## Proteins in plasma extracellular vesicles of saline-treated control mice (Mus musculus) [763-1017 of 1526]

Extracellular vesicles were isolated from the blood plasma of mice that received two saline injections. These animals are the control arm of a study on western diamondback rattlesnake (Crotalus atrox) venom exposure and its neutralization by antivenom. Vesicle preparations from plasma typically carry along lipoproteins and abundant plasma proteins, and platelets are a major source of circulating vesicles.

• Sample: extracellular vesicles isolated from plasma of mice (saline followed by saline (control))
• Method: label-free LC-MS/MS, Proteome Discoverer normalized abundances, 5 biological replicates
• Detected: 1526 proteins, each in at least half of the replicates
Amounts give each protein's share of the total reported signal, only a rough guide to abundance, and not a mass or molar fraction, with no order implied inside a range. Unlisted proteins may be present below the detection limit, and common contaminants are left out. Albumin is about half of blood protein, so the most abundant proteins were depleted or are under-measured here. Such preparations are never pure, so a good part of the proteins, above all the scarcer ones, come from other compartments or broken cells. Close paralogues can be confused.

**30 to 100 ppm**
• Arg1
• Btaf1
• Col14a1
• Eef1b

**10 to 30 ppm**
Gene	Usual location
A1cf	nucleus and endoplasmic reticulum
Aars1	cytoplasm and nucleus
Acadvl	mitochondrion
Acat1	mitochondrion
Acta1	cytoplasm and cytoskeleton
Add3	cytoplasm and cytoskeleton
Adh4	cytoplasm
Adh5	cytoplasm
Ahsa1	cytoplasm and cytosol
Aimp2	cytoplasm and cytosol
Ak1	cytoplasm
Akr1c12	
Aldh4a1	mitochondrion
Aldh8a1	cytoplasm
Angpt1	secreted
Angptl8	secreted
Ap2a2	cell membrane and membrane
Api5	nucleus and cytoplasm
Apoc3	
Arf4	Golgi and membrane
Arhgap18	cytoplasm
Arhgap6	cytoplasm
Arhgdia	cytoplasm
Arl8b	late endosome membrane and lysosome
Arpp19	cytoplasm
Asap1	cytoplasm and membrane
Atp5mf	mitochondrion
Atp6v1h	cytoplasmic vesicle and clathrin-coated vesicle membrane
Azgp1	secreted
Bag6	cytoplasm and cytosol
Bcap31	endoplasmic reticulum
Bmp1	Golgi and secreted
Brd4	nucleus and chromosome
Btk	cytoplasm and cell membrane
Bud31	nucleus
Cab39l	
Cacnb1	
Cand2	nucleus
Caprin1	cytoplasm and cytoplasmic ribonucleoprotein granule
Ccdc25	cell membrane and endomembrane system
Ccdc50	
Cdv3	cytoplasm
Celf2	
Chmp1b1	cytoplasm and cytosol
Chmp5	cytoplasm and cytosol
Ckap5	cytoplasm and cytoskeleton
Cmya5	nucleus and cytoplasm
Col11a2	secreted and extracellular space
Col2a1	secreted and extracellular space
Col3a1	secreted and extracellular space
Coq8a	mitochondrion
Cpn2	secreted
Cpsf6	nucleus and nucleoplasm
Crat	endoplasmic reticulum and peroxisome
Ctnna1	cytoplasm and cytoskeleton
Cyp2c39	endoplasmic reticulum and microsome membrane
Cyp2c54	endoplasmic reticulum and microsome membrane
Cyp2d10	endoplasmic reticulum and microsome membrane
Cyp2d26	
Dapk2	cytoplasm and cytoplasmic vesicle
Ddx46	nucleus and cajal body
Ddx6	cytoplasm and p-body
Dek	nucleus
Dhrs1	endoplasmic reticulum
Dhrs11	secreted
Dnajb11	endoplasmic reticulum
Dnajc3	endoplasmic reticulum
Dock2	endomembrane system and cytoplasm
Dynll1	cytoplasm and cytoskeleton
Ehd3	recycling endosome membrane and cell membrane
Eif2b3	
Eif2b5	cytoplasm and cytosol
Eif3l	cytoplasm
Eif4a3	nucleus and cytoplasm
Enpp2	secreted
Esd	cytoplasm and cytoplasmic vesicle
Exoc1	midbody and midbody ring
Fech	mitochondrion
Fkbp5	cytoplasm and nucleus
Fmnl1	cytoplasm and cell membrane
G3bp1	cytoplasm and cytosol
Gc	secreted
Glg1	cell membrane and Golgi
Gmppa	cytoplasm
Gnas	cell membrane and apical cell membrane
Gpd1	
Gsta3	cytoplasm
Gstk1	mitochondrion
Gtf2f2	nucleus
H1-1	nucleus and chromosome
H1-4	nucleus and chromosome
H2ac20	nucleus and chromosome
Hbq1b	
Hdgfl3	nucleus
Hnrnpdl	
Hsd17b11	endoplasmic reticulum and lipid droplet
Hsp90b1	endoplasmic reticulum and sarcoplasmic reticulum lumen
Htra1	cell membrane and secreted
Idh3b	
Ighv1-43	
Ighv5-15	
Ighv5-17	
Igkv1-110	
Igkv10-94	
Igkv13-85	
Igkv3-7	
Igkv4-72	
Igkv4-91	
Igkv6-17	
Igkv8-28	
Iigp1	cytoplasm and nucleus
Ilf3	
Iqsec1	cytoplasm and nucleus
Klhdc4	
Kpnb1	cytoplasm and nucleus
Limd2	cytoplasm and nucleus
Lmcd1	cytoplasm and nucleus
Lmna	nucleus and nucleoplasm
Lrrc57	membrane
Lrrfip1	nucleus and cytoplasm
Lsm2	
Lsm6	cytoplasm and nucleus
Lsm8	nucleus
Macf1	cytoplasm and cytoskeleton
Map2k1	cytoplasm and cytoskeleton
Map2k3	
Mapre3	cytoplasm and cytoskeleton
Marcksl1	cytoplasm and cytoskeleton
Masp1	secreted
Mbl1	secreted
Mbtd1	nucleus and chromosome
Mettl13	cytoplasm and nucleus
Mgat1	Golgi and cytoplasm
Mmp3	secreted and extracellular space
Mpig6b	
Mstn	secreted
Mybbp1a	nucleus and nucleolus
Myh1	cytoplasm and myofibril
Myl3	
Mylk	cytoplasm and cell projection
Naprt	cytoplasm and cytosol
Ndufs5	mitochondrion
Nek7	nucleus and cytoplasm
Nono	nucleus and nucleolus
Npnt	secreted and extracellular space
Nqo1	cytoplasm and cytosol
Nrp1	mitochondrion and cell membrane
Nub1	nucleus
P01637	
P01644	
P01727	
P01741	
P01806	
P01878	
P18527	
Parp1	chromosome and nucleus
Parp3	nucleus and chromosome
Pcbp2	nucleus and cytoplasm
Pcnp	nucleus
Pdgfb	secreted
Pdia4	endoplasmic reticulum and melanosome
Pdia6	endoplasmic reticulum and cell membrane
Pdlim1	cytoplasm and cytoskeleton
Pecr	peroxisome
Pheta2	early endosome and recycling endosome
Plau	secreted
Ppp5c	nucleus and cytoplasm
Prkab1	
Prkag1	
Prrc2a	cytoplasm and nucleus
Psmc1	cytoplasm and nucleus
Purb	nucleus
Pym1	cytoplasm and nucleus
Q8WUR0	mitochondrion and endoplasmic reticulum
Rab18	endoplasmic reticulum and Golgi
Rack1	cell membrane and cytoplasm
Rala	cell membrane and cleavage furrow
Ralb	cell membrane and midbody
Raly	nucleus
Rbx1	cytoplasm and nucleus
Rif1	nucleus and chromosome
Rigi	cytoplasm and cell projection
Rnase2b	
Rpl11	nucleus and nucleolus
Rpl17	cytoplasm
Rpl24	cytoplasm
Rpl26	cytoplasm
Rpl27a	cytoplasm
Rpl28	cytoplasm
Rpl3	nucleus and nucleolus
Rpl32	cytoplasm
Rpl4	cytoplasm
Rpl6	cytoplasm and cytosol
Rpl7	cytoplasm
Rps11	cytoplasm and nucleus
Rps23	cytoplasm and cytosol
Rps27	cytoplasm and nucleus
Rtf2	chromosome
Ryr3	sarcoplasmic reticulum membrane
Scyl1	cytoplasm and cytoskeleton
Sdf2l1	endoplasmic reticulum
Septin6	cytoplasm and cytoskeleton
Serbp1	cytoplasm and nucleus
Sf3a1	nucleus
Sf3b1	nucleus
Sf3b6	nucleus
Sh3gl2	cytoplasm and membrane
Skap2	cytoplasm
Skp1	
Slc43a1	
Slk	cytoplasm
Snrpd2	cytoplasm and cytosol
Snrpd3	cytoplasm and cytosol
Snu13	nucleus and nucleolus
Snx22	
Snx5	endosome and early endosome
Srp68	cytoplasm and nucleus
Srpra	endoplasmic reticulum
Srsf4	nucleus
Srsf7	nucleus and cytoplasm
Ssb	nucleus
Stat1	cytoplasm and nucleus
Stk38	nucleus and cytoplasm
Svip	membrane and smooth endoplasmic reticulum membrane
Sytl4	membrane and cytoplasmic vesicle
Tbc1d10b	cytoplasm
Tgfb1	secreted and extracellular space
Thumpd1	
Timp2	secreted
Tmcc2	
Tnni1	
Tnpo1	cytoplasm and nucleus
Tnpo3	nucleus and cytoplasm
Tollip	cytoplasm and endosome
Tom1l1	Golgi and endosome membrane
Tpi1	cytoplasm
Tppp	Golgi and cytoplasm
Trim56	cytoplasm
Tubb1	cytoplasm and cytoskeleton
Txlna	
Ubl4a	cytoplasm and cytosol
Unc45b	cytoplasm and myofibril
Urod	cytoplasm and cytosol
Usp45	photoreceptor inner segment and cytoplasm
Usp8	cytoplasm and nucleus
Vasp	cytoplasm and cytoskeleton
Vav1	
Vps4b	late endosome membrane
Zg16	secreted and extracellular space
Znf207	nucleus and chromosome
Zyx	cytoplasm and cytoskeleton